Title: Protein content of the heart in chow-fed male C57BL/6 mice (1 to 263 of 4749)

Whole hearts were taken from young adult male C57BL/6 mice kept on a standard chow diet for five weeks. They served as healthy controls in a study of a mouse model of heart failure with preserved ejection fraction, which combines a high-fat diet with L-NAME, an inhibitor of nitric oxide synthase that raises blood pressure.

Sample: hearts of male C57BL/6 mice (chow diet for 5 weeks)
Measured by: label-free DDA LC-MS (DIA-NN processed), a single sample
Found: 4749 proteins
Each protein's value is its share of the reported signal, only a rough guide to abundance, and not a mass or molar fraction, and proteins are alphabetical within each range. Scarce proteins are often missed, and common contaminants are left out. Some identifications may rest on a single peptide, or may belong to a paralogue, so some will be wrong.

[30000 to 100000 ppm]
ATP synthase F(1) complex subunit alpha, mitochondrial (Atp5f1a) [Q03265]
ATP synthase F(1) complex catalytic subunit beta, mitochondrial (Atp5f1b) [P56480]
Myoglobin (Mb) [P04247]
Myosin-7 (Myh7/Myh6) [Q91Z83]
Myosin regulatory light chain 2, ventricular/cardiac muscle isoform (Myl2) [P51667]

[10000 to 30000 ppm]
3-ketoacyl-CoA thiolase, mitochondrial (Acaa2) [Q8BWT1]
Aconitate hydratase, mitochondrial (Aco2) [Q99KI0]
Actin, aortic smooth muscle (Acta2/Actc1/Actg2/…) [P62737]
Creatine kinase M-type (Ckm) [P07310]
Creatine kinase S-type, mitochondrial (Ckmt2) [Q6P8J7]
Cytochrome c oxidase subunit 5A, mitochondrial (Cox5a) [P12787]
Fatty acid-binding protein, heart (Fabp3) [P11404]
Isocitrate dehydrogenase [NADP], mitochondrial (Idh2) [P54071]
Malate dehydrogenase, mitochondrial (Mdh2) [P08249]
Myosin-6 (Myh6) [Q02566]
Myosin light chain 3 (Myl3) [P09542]
Troponin T, cardiac muscle (Tnnt2) [P50752]
Tropomyosin alpha-1 chain (Tpm1) [P58771]

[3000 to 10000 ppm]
Long-chain specific acyl-CoA dehydrogenase, mitochondrial (Acadl) [P51174]
Medium-chain specific acyl-CoA dehydrogenase, mitochondrial (Acadm) [P45952]
Very long-chain specific acyl-CoA dehydrogenase, mitochondrial (Acadvl) [P50544]
Actin, cytoplasmic 2 (Actg1/Acta2/Actc1/…) [P63260]
Adenylate kinase isoenzyme 1 (Ak1) [Q9R0Y5]
Fructose-bisphosphate aldolase A (Aldoa) [P05064]
Apolipoprotein A-I (Apoa1) [Q00623]
Sarcoplasmic/endoplasmic reticulum calcium ATPase 2 (Atp2a2) [O55143]
ATP synthase peripheral stalk subunit d, mitochondrial (Atp5pd) [Q9DCX2]
Cytochrome c oxidase subunit 5B, mitochondrial (Cox5b) [P19536]
Cytochrome c oxidase subunit 6B1 (Cox6b1) [P56391]
Citrate synthase, mitochondrial (Cs) [Q9CZU6]
Desmin (Des) [P31001]
Beta-enolase (Eno3) [P21550]
Electron transfer flavoprotein subunit alpha, mitochondrial (Etfa) [Q99LC5]
Electron transfer flavoprotein subunit beta (Etfb) [Q9DCW4]
Fumarate hydratase, mitochondrial (Fh) [P97807]
Glyceraldehyde-3-phosphate dehydrogenase (Gapdh) [P16858]
Aspartate aminotransferase, mitochondrial (Got2) [P05202]
Hydroxyacyl-coenzyme A dehydrogenase, mitochondrial (Hadh) [Q61425]
Trifunctional enzyme subunit alpha, mitochondrial (Hadha) [Q8BMS1]
Trifunctional enzyme subunit beta, mitochondrial (Hadhb) [Q99JY0]
Stress-70 protein, mitochondrial (Hspa9) [P38647]
Isocitrate dehydrogenase [NAD] subunit alpha, mitochondrial (Idh3a) [Q9D6R2]
Malate dehydrogenase, cytoplasmic (Mdh1) [P14152]
Myosin-binding protein C, cardiac-type (Mybpc3) [O70468]
Myosin-3 (Myh3/Myh4/Myh7/…) [P13541]
2-oxoglutarate dehydrogenase complex component E1 (Ogdh) [Q60597]
Pyruvate kinase PKM (Pkm) [P52480]
ADP/ATP translocase 1 (Slc25a4) [P48962]
Serotransferrin (Tf) [Q921I1]
Troponin C, slow skeletal and cardiac muscles (Tnnc1) [P19123]
Troponin I, cardiac muscle (Tnni3) [P48787]
Tropomyosin alpha-3 chain (Tpm3/Tpm2/Tpm1) [P21107]
Titin (Ttn) [A2ASS6]

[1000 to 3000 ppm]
Acetyl-CoA acetyltransferase, mitochondrial (Acat1) [Q8QZT1]
Long-chain-fatty-acid--CoA ligase 1 (Acsl1) [P41216]
Beta-actin-like protein 2 (Actbl2/Actg1/Acta2/…) [Q8BFZ3]
Alpha-actinin-2 (Actn2) [Q9JI91]
Methylmalonate-semialdehyde/malonate-semialdehyde dehydrogenase [acylating], mitochondrial (Aldh6a1) [Q9EQ20]
Sarcoplasmic/endoplasmic reticulum calcium ATPase 1 (Atp2a1/Atp2a2) [Q8R429]
ATP synthase F(1) complex subunit gamma, mitochondrial (Atp5f1c) [Q91VR2]
ATP synthase F(1) complex subunit delta, mitochondrial (Atp5f1d) [Q9D3D9]
ATP synthase F(0) complex subunit e, mitochondrial (Atp5me) [Q06185]
ATP synthase peripheral stalk subunit b, mitochondrial (Atp5pb) [Q9CQQ7]
ATP synthase peripheral stalk subunit F6, mitochondrial (Atp5pf) [P97450]
ATP synthase peripheral stalk subunit OSCP, mitochondrial (Atp5po) [Q9DB20]
Cytochrome c oxidase subunit 4 isoform 1, mitochondrial (Cox4i1) [P19783]
Alpha-crystallin B chain (Cryab) [P23927]
Cysteine and glycine-rich protein 3 (Csrp3) [P50462]
Cytochrome c1, heme protein, mitochondrial (Cyc1) [Q9D0M3]
Cytochrome c, somatic (Cycs) [P62897]
2,4-dienoyl-CoA reductase [(3E)-enoyl-CoA-producing], mitochondrial (Decr1) [Q9CQ62]
Dihydrolipoyllysine-residue acetyltransferase component of pyruvate dehydrogenase complex, mitochondrial (Dlat) [Q8BMF4]
Dihydrolipoyl dehydrogenase, mitochondrial (Dld) [O08749]
Dihydrolipoyllysine-residue succinyltransferase component of 2-oxoglutarate dehydrogenase complex, mitochondrial (Dlst) [Q9D2G2]
Delta(3,5)-Delta(2,4)-dienoyl-CoA isomerase, mitochondrial (Ech1) [O35459]
Enoyl-CoA hydratase, mitochondrial (Echs1) [Q8BH95]
Enoyl-CoA delta isomerase 1, mitochondrial (Eci1) [P42125]
Elongation factor 1-alpha 2 (Eef1a2/Eef1a1) [P62631]
Electron transfer flavoprotein-ubiquinone oxidoreductase, mitochondrial (Etfdh) [Q921G7]
Fatty acid-binding protein, adipocyte (Fabp4) [P04117]
Fatty acid synthase (Fasn) [P19096]
Filamin-A (Flna) [Q8BTM8]
Glutamine amidotransferase-like class 1 domain-containing protein 3, mitochondrial (Gatd3) [Q9D172]
Aspartate aminotransferase, cytoplasmic (Got1) [P05201]
Heat shock cognate 71 kDa protein (Hspa8) [P63017]
60 kDa heat shock protein, mitochondrial (Hspd1) [P63038]
10 kDa heat shock protein, mitochondrial (Hspe1) [Q64433]
LIM domain-binding protein 3 (Ldb3) [Q9JKS4]
L-lactate dehydrogenase A chain (Ldha) [P06151]
L-lactate dehydrogenase B chain (Ldhb) [P16125]
Cytochrome c oxidase subunit 2 (Mtco2) [P00405]
Myosin light chain 1/3, skeletal muscle isoform (Myl1/Myl3) [P05977]
Myosin light chain 4 (Myl4/Myl3) [P09541]
Myosin regulatory light chain 2, atrial isoform (Myl7) [Q9QVP4]
Myozenin-2 (Myoz2) [Q9JJW5]
Cytochrome c oxidase subunit NDUFA4 (Ndufa4) [Q62425]
NADH-ubiquinone oxidoreductase 75 kDa subunit, mitochondrial (Ndufs1) [Q91VD9]
NADH dehydrogenase [ubiquinone] iron-sulfur protein 4, mitochondrial (Ndufs4) [Q9CXZ1]
NADH dehydrogenase [ubiquinone] iron-sulfur protein 8, mitochondrial (Ndufs8) [Q8K3J1]
NADH dehydrogenase [ubiquinone] flavoprotein 2, mitochondrial (Ndufv2) [Q9D6J6]
Succinyl-CoA:3-ketoacid coenzyme A transferase 1, mitochondrial (Oxct1) [Q9D0K2]
Pyruvate dehydrogenase E1 component subunit alpha, somatic form, mitochondrial (Pdha1) [P35486]
Pyruvate dehydrogenase E1 component subunit beta, mitochondrial (Pdhb) [Q9D051]
Phosphatidylethanolamine-binding protein 1 (Pebp1) [P70296]
Phosphoglycerate mutase 2 (Pgam2) [O70250]
Phosphoglycerate kinase 1 (Pgk1) [P09411]
Peroxiredoxin-5, mitochondrial (Prdx5) [P99029]
Pregnancy zone protein (Pzp) [Q61838]
Succinate dehydrogenase [ubiquinone] flavoprotein subunit, mitochondrial (Sdha) [Q8K2B3]
Succinate dehydrogenase [ubiquinone] iron-sulfur subunit, mitochondrial (Sdhb) [Q9CQA3]
Solute carrier family 25 member 3 (Slc25a3) [Q8VEM8]
Superoxide dismutase [Cu-Zn] (Sod1) [P08228]
Superoxide dismutase [Mn], mitochondrial (Sod2) [P09671]
Spectrin alpha chain, non-erythrocytic 1 (Sptan1) [P16546]
Sarcalumenin (Srl) [Q7TQ48]
Succinate--CoA ligase [ADP-forming] subunit beta, mitochondrial (Sucla2) [Q9Z2I9]
Troponin T, slow skeletal muscle (Tnnt1/Tnnt2) [O88346]
Triosephosphate isomerase (Tpi1) [P17751]
Elongation factor Tu, mitochondrial (Tufm) [Q8BFR5]
Cytochrome b-c1 complex subunit 7 (Uqcrb) [Q9D855]
Cytochrome b-c1 complex subunit 1, mitochondrial (Uqcrc1) [Q9CZ13]
Cytochrome b-c1 complex subunit 2, mitochondrial (Uqcrc2) [Q9DB77]
Cytochrome b-c1 complex subunit Rieske, mitochondrial (Uqcrfs1) [Q9CR68]
Cytochrome b-c1 complex subunit 6, mitochondrial (Uqcrh) [P99028]
Vimentin (Vim) [P20152]

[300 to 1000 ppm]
Short-chain specific acyl-CoA dehydrogenase, mitochondrial (Acads) [Q07417]
Acyl-coenzyme A thioesterase 13 (Acot13) [Q9CQR4]
Acetyl-coenzyme A synthetase 2-like, mitochondrial (Acss1) [Q99NB1]
Actin, alpha skeletal muscle (Acta1) [P68134]
Aldo-keto reductase family 1 member B1 (Akr1b1) [P45376]
Aldehyde dehydrogenase, mitochondrial (Aldh2) [P47738]
Annexin A6 (Anxa6) [P14824]
Apolipoprotein A-IV (Apoa4) [P06728]
Sodium/potassium-transporting ATPase subunit alpha-1 (Atp1a1) [Q8VDN2]
Sodium/potassium-transporting ATPase subunit beta-1 (Atp1b1) [P14094]
ATPase inhibitor, mitochondrial (Atp5if1) [O35143]
BAG family molecular chaperone regulator 3 (Bag3) [Q9JLV1]
Carbonic anhydrase 2 (Ca2) [P00920]
Carbonic anhydrase 3 (Ca3) [P16015]
Calsequestrin-2 (Casq2) [O09161]
Caveolae-associated protein 1 (Cavin1) [O54724]
Caveolae-associated protein 2 (Cavin2) [Q63918]
Platelet glycoprotein 4 (Cd36) [Q08857]
MICOS complex subunit Mic19 (Chchd3) [Q9CRB9]
Creatine kinase U-type, mitochondrial (Ckmt1/Ckmt2) [P30275]
Collagen alpha-1(I) chain (Col1a1) [P11087]
Collagen alpha-2(I) chain (Col1a2) [Q01149]
Ubiquinone biosynthesis protein COQ9, mitochondrial (Coq9) [Q8K1Z0]
Cytochrome c oxidase subunit 6C (Cox6c) [Q9CPQ1]
Cytochrome c oxidase subunit 7C, mitochondrial (Cox7c) [P17665]
Carnitine O-palmitoyltransferase 1, muscle isoform (Cpt1b) [Q924X2]
Carnitine O-palmitoyltransferase 2, mitochondrial (Cpt2) [P52825]
Carnitine O-acetyltransferase (Crat) [P47934]
Cysteine-rich protein 2 (Crip2) [Q9DCT8]
Dystrophin (Dmd) [P11531]
Cytoplasmic dynein 1 heavy chain 1 (Dync1h1) [Q9JHU4]
Elongation factor 2 (Eef2) [P58252]
Alpha-enolase (Eno1) [P17182]
Gamma-enolase (Eno2/Eno1/Eno3) [P17183]
Four and a half LIM domains protein 2 (Fhl2) [O70433]
Ferritin heavy chain (Fth1) [P09528]
Glycerol-3-phosphate dehydrogenase [NAD(+)], cytoplasmic (Gpd1) [P13707]
Glucose-6-phosphate isomerase (Gpi) [P06745]
Glutathione S-transferase Mu 1 (Gstm1) [P10649]
Glutathione S-transferase omega-1 (Gsto1) [O09131]
Histone H2A type 2-B (H2ac21/H2ax) [Q64522]
Histone H2A.J (H2aj/H2ac7/H2ac6/…) [Q8R1M2]
Histone H2B type 1-M (H2bc14/H2bu2/H2bc3/…) [P10854]
Hemoglobin subunit beta-2 (Hbb-b2) [P02089]
3-hydroxyisobutyryl-CoA hydrolase, mitochondrial (Hibch) [Q8QZS1]
Adenosine 5'-monophosphoramidase HINT1 (Hint1) [P70349]
Hemopexin (Hpx) [Q91X72]
Heat shock protein HSP 90-alpha (Hsp90aa1/Hsp90ab1) [P07901]
Heat shock protein HSP 90-beta (Hsp90ab1) [P11499]
Endoplasmic reticulum chaperone BiP (Hspa5) [P20029]
Heat shock protein beta-1 (Hspb1) [P14602]
Heat shock protein beta-6 (Hspb6) [Q5EBG6]
Isocitrate dehydrogenase [NAD] subunit gamma 1, mitochondrial (Idh3g) [P70404]
MICOS complex subunit Mic60 (Immt) [Q8CAQ8]
Isovaleryl-CoA dehydrogenase, mitochondrial (Ivd) [Q9JHI5]
Galectin-1 (Lgals1) [P16045]
Lumican (Lum) [P51885]
ADP-ribose glycohydrolase MACROD1 (Macrod1) [Q922B1]
Murinoglobulin-1 (Mug1) [P28665]
Myosin-4 (Myh4/Myh7/Myh1/…) [Q5SX39]
Myomesin-1 (Myom1) [Q62234]
Nascent polypeptide-associated complex subunit alpha, muscle-specific form (Naca) [P70670]
Protein NDRG2 (Ndrg2) [Q9QYG0]
NADH dehydrogenase [ubiquinone] 1 alpha subcomplex subunit 10, mitochondrial (Ndufa10) [Q99LC3]
NADH dehydrogenase [ubiquinone] 1 alpha subcomplex subunit 13 (Ndufa13) [Q9ERS2]
NADH dehydrogenase [ubiquinone] 1 alpha subcomplex subunit 7 (Ndufa7) [Q9Z1P6]
NADH dehydrogenase [ubiquinone] 1 alpha subcomplex subunit 9, mitochondrial (Ndufa9) [Q9DC69]
Acyl carrier protein, mitochondrial (Ndufab1) [Q9CR21]
NADH dehydrogenase [ubiquinone] 1 beta subcomplex subunit 10 (Ndufb10) [Q9DCS9]
NADH dehydrogenase [ubiquinone] 1 beta subcomplex subunit 7 (Ndufb7) [Q9CR61]
NADH dehydrogenase [ubiquinone] 1 beta subcomplex subunit 8, mitochondrial (Ndufb8) [Q9D6J5]
NADH dehydrogenase [ubiquinone] iron-sulfur protein 2, mitochondrial (Ndufs2) [Q91WD5]
NADH dehydrogenase [ubiquinone] iron-sulfur protein 3, mitochondrial (Ndufs3) [Q9DCT2]
NADH dehydrogenase [ubiquinone] iron-sulfur protein 6, mitochondrial (Ndufs6) [P52503]
NADH dehydrogenase [ubiquinone] flavoprotein 1, mitochondrial (Ndufv1) [Q91YT0]
NADH dehydrogenase [ubiquinone] flavoprotein 3, mitochondrial (Ndufv3) [Q8BK30]
Nebulette (Nebl) [Q0II04]
Protein NipSnap homolog 2 (Nipsnap2) [O55126]
Nucleoside diphosphate kinase A (Nme1/Nme2) [P15532]
Nucleoside diphosphate kinase B (Nme2) [Q01768]
Parkinson disease protein 7 homolog (Park7) [Q99LX0]
Pyruvate dehydrogenase protein X component, mitochondrial (Pdhx) [Q8BKZ9]
Protein disulfide-isomerase A3 (Pdia3) [P27773]
PDZ and LIM domain protein 5 (Pdlim5) [Q8CI51]
ATP-dependent 6-phosphofructokinase, muscle type (Pfkm) [P47857]
Phosphoglycerate mutase 1 (Pgam1/Pgam2) [Q9DBJ1]
Phosphoglucomutase-1 (Pgm1) [Q9D0F9]
Peptidyl-prolyl cis-trans isomerase A (Ppia) [P17742]
Peroxiredoxin-1 (Prdx1) [P35700]
Peroxiredoxin-2 (Prdx2) [Q61171]
Thioredoxin-dependent peroxide reductase, mitochondrial (Prdx3) [P20108]
Peroxiredoxin-6 (Prdx6) [O08709]
Prosaposin (Psap) [Q61207]
Glycogen phosphorylase, brain form (Pygb) [Q8CI94]
Glycogen phosphorylase, muscle form (Pygm) [Q9WUB3]
Selenium-binding protein 2 (Selenbp2/Selenbp1) [Q63836]
Alpha-1-antitrypsin 1-2 (Serpina1b/Serpina1a/Serpina1e/…) [P22599]
Serine protease inhibitor A3K (Serpina3k) [P07759]
Mitochondrial 2-oxoglutarate/malate carrier protein (Slc25a11) [Q9CR62]
Band 3 anion transport protein (Slc4a1) [P04919]
Spectrin alpha chain, erythrocytic 1 (Spta1) [P08032]
Succinate--CoA ligase [ADP/GDP-forming] subunit alpha, mitochondrial (Suclg1) [Q9WUM5]
Tropomyosin beta chain (Tpm2/Tpm1) [P58774]
Tripartite motif-containing protein 72 (Trim72) [Q1XH17]
Transthyretin (Ttr) [P07309]
Thioredoxin (Txn) [P10639]
Cytochrome b-c1 complex subunit 8 (Uqcrq) [Q9CQ69]
Vinculin (Vcl) [Q64727]
Non-selective voltage-gated ion channel VDAC1 (Vdac1) [Q60932]
Non-selective voltage-gated ion channel VDAC3 (Vdac3) [Q60931]

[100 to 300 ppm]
Acyl-coenzyme A thioesterase 2, mitochondrial (Acot2) [Q9QYR9]
GTP:AMP phosphotransferase AK3, mitochondrial (Ak3) [Q9WTP7]
Delta-1-pyrroline-5-carboxylate dehydrogenase, mitochondrial (Aldh4a1) [Q8CHT0]
Annexin A5 (Anxa5) [P48036]
Basigin (Bsg) [P18572]
Cadherin-13 (Cdh13) [Q9WTR5]
Cadherin-2 (Cdh2) [P15116]
D-dopachrome decarboxylase (Ddt) [O35215]
Fibrinogen alpha chain (Fga) [E9PV24]
Histone H2AX (H2ax) [P27661]
Heterogeneous nuclear ribonucleoproteins A2/B1 (Hnrnpa2b1) [O88569]
Prelamin-A/C (Lmna) [P48678]
Leucine-rich PPR motif-containing protein, mitochondrial (Lrpprc) [Q6PB66]
Myosin light polypeptide 6 (Myl6) [Q60605]
Nicotinamide phosphoribosyltransferase (Nampt) [Q99KQ4]
NADH dehydrogenase [ubiquinone] 1 alpha subcomplex subunit 8 (Ndufa8) [Q9DCJ5]
NADH dehydrogenase [ubiquinone] 1 subunit C2 (Ndufc2) [Q9CQ54]
Propionyl-CoA carboxylase alpha chain, mitochondrial (Pcca) [Q91ZA3]
Ryanodine receptor 2 (Ryr2) [E9Q401]
Alpha-1-antitrypsin 1-1 (Serpina1a/Serpina1c) [P07758]
Serine protease inhibitor A3M (Serpina3m/Serpina3k) [Q03734]
ADP/ATP translocase 2 (Slc25a5) [P51881]
Spectrin beta chain, non-erythrocytic 1 (Sptbn1) [Q62261]
Talin-1 (Tln1) [P26039]
Heat shock protein 75 kDa, mitochondrial (Trap1) [Q9CQN1]
Polyubiquitin-C (Ubc/Rps27a/Ubb/…) [P0CG50]
Transitional endoplasmic reticulum ATPase (Vcp) [Q01853]
Non-selective voltage-gated ion channel VDAC2 (Vdac2) [Q60930]

Alongside cardiomyocyte contractile proteins such as ventricular myosin light chain 2, cardiac troponins and myoglobin, the top of the list is rich in mitochondrial energy metabolism: ATP synthase subunits, citric acid cycle enzymes and fatty acid oxidation enzymes, consistent with the heart's reliance on oxidative metabolism. Albumin, hemoglobin, apolipoprotein A-I and transferrin rank high because heart tissue holds blood.